Title: TG 17:1_18:1_20:4

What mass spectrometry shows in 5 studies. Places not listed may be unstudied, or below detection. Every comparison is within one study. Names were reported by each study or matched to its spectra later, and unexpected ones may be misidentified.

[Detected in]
brown adipose tissue (Mus musculus)  1 study
blood serum (Mus musculus)  1 study
ear skin (Mus musculus)  1 study
liver (Mus musculus)  1 study
liver tumor (Mus musculus)  1 study

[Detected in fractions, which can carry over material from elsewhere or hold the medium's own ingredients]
heart, mitochondria (Mus musculus)  1 study

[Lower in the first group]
Spade vs wild type at 8 weeks [ear skin of mice at 8 weeks of age]: 2.4x (n=4)
Spade vs wild type at 10 weeks [ear skin of mice at 10 weeks of age]: 12x (n=3)